**Dlgap2, Disks large-associated protein 2, Rattus norvegicus**

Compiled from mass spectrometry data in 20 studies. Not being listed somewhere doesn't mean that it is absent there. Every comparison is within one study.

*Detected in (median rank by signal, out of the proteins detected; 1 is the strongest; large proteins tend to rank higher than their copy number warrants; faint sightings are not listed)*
• medial prefrontal cortex; rank 1600 of 4500 (1 study)
• nucleus accumbens; rank 1800 of 5900 (2 studies, 1600 to 2000)
• neocortex; rank 1400 of 3300 (1 study)
• hippocampus; rank 1700 of 4800 (7 studies, 1100 to 2400)
• lateral septum; rank 1500 of 3800 (1 study)
• medial amygdala; rank 1800 of 4500 (1 study)
• frontal cortex; rank 2200 of 5800 (2 studies, 1100 to 3200)
• brain; rank 2100 of 3600 (4 studies, 1400 to 2600)
• cerebral cortex; rank 2300 of 3900 (1 study)
• cerebellar white matter; rank 3000 of 4900 (1 study)
• INS-1E cells; rank 6500 of 10000 (1 study)

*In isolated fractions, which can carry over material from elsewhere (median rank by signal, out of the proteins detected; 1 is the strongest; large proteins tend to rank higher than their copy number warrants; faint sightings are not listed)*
• frontal cortex, synaptosomes; rank 840 of 6700 (1 study)

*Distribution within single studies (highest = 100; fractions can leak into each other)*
• fractions of INS-1E cells: nucleus 100, membranes 31, whole 19, cytoplasm 13

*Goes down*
• hippocampus of 8.5-month-old male rats; NHE6 knockout vs wild type: 1.4× (n=7)

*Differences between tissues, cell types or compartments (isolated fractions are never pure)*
• Rattus norvegicus INS-1E cells; nucleus vs total lysate: 4.9× higher (n=3)